Title: RPS11A (Small ribosomal subunit protein uS17z) in Arabidopsis thaliana

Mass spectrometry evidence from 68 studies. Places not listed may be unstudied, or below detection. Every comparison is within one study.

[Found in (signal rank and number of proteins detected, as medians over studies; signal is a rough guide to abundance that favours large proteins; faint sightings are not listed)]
embryo	no. 53 of 1900 (1 study)
mature pollen	no. 77 of 3700 (1 study)
cell suspension culture	no. 140 of 4800 (1 study)
cultured cells	no. 150 of 3500 (3 studies, 120 to 430)
seed	no. 190 of 4600 (2 studies, 180 to 210)
whole plant	no. 200 of 4600 (5 studies, 130 to 580)
dry seed	no. 200 of 2800 (1 study)
shoot	no. 380 of 4400 (5 studies, 220 to 1400)
root	no. 440 of 5700 (6 studies, 140 to 670)
rosette	no. 300 of 2500 (5 studies, 25 to 420)
seedling	no. 440 of 3500 (18 studies, middle half 290 to 570)
leaf	no. 540 of 2800 (9 studies, middle half 400 to 730)
seedling (Arabidopsis thaliana with Actinacidiphila bryophytorum)	no. 550 of 2400 (1 study)
seedling (Arabidopsis thaliana with Actinacidiphila cocklensis)	no. 590 of 2400 (1 study)
leaf trichomes	no. 400 of 940 (1 study)
leaf epidermis (Arabidopsis thaliana with Fusarium graminearum)	no. 1200 of 3600 (1 study)
leaf epidermis	no. 1500 of 3700 (1 study)

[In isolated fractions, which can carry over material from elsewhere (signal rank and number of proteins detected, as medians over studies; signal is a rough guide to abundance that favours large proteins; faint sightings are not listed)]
seed, polysomes	no. 13 of 5300 (1 study)
seed, monosomes	no. 30 of 6300 (1 study)
inflorescence, nuclei-enriched extract	no. 52 of 3200 (1 study)
leaf, membranes	no. 300 of 2600 (1 study)
cultured cells, clathrin-coated vesicles	no. 350 of 3400 (1 study)
root, plasma membrane	no. 560 of 4800 (1 study)
cotyledon, soluble fraction	no. 360 of 1800 (1 study)
leaf, thylakoid membranes	no. 520 of 2000 (1 study)
leaf, cell wall	no. 560 of 2300 (1 study)
chloroplasts	no. 710 of 3700 (1 study)
cell suspension culture, soluble fraction	no. 1200 of 6000 (1 study)

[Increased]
26 h vs 6 h after imbibition [seeds of Arabidopsis thaliana Col-0]: 2.1× (n=3)
48 h phosphate resupply vs continued phosphate starvation [shoots of Arabidopsis thaliana seedlings]: 1.5× (n=4)

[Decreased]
Cvi-0 vs Col-0, imbibed seeds, monosomal fraction [seeds of Arabidopsis thaliana accession Cvi-0 vs seeds of Arabidopsis thaliana accession Col-0]: 11× (n=3)
150 mM NaCl for 2 days vs untreated, in Col-0 [seedlings of Arabidopsis thaliana Col-0]: 1.7× (n=3)

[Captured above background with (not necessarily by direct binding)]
FUL-GFP pull-down vs control anti-GFP IP without FUL-GFP [anti-GFP immunoprecipitates from nuclei of inflorescence meristems of Arabidopsis thaliana 35S:AP1-GR ap1 cal plants]: quantified only in IM FUL-GFP IP (n=2)
UV crosslinked vs non-crosslinked oligo(dT) capture [oligo(dT) RNA interactome capture pull-downs from leaves of mature Arabidopsis thaliana Col-0 plants]: 49× (n=4)
YFP-RH3 pull-down vs untransformed control, Pst DC3000 hrcC- inoculated [anti-GFP pull-downs from leaves of adult Arabidopsis thaliana plants inoculated with Pseudomonas syringae pv. tomato DC3000 hrcC-]: 4.9× (n=3)
YFP-RH3 pull-down vs untransformed control, Pst DC3000 (HopZ1a) inoculated [anti-GFP pull-downs from leaves of adult Arabidopsis thaliana plants inoculated with Pseudomonas syringae pv. tomato DC3000 (HopZ1a)]: 4.8× (n=3)
FUL-GFP pull-down vs control anti-GFP IP without FUL-GFP [anti-GFP immunoprecipitates from nuclei of stage 12-16 pistils of Arabidopsis thaliana]: quantified only in Pistil FUL-GFP IP (n=3)
RPL18 pull-down vs Col-0 control [immunoprecipitates from total extracts of Arabidopsis thaliana seedlings]: 21× (n=2)
RPL18 pull-down vs Col-0 control [immunoprecipitates from mitochondria-enriched fractions of Arabidopsis thaliana seedlings]: quantified only in RPL18 IP (n=2)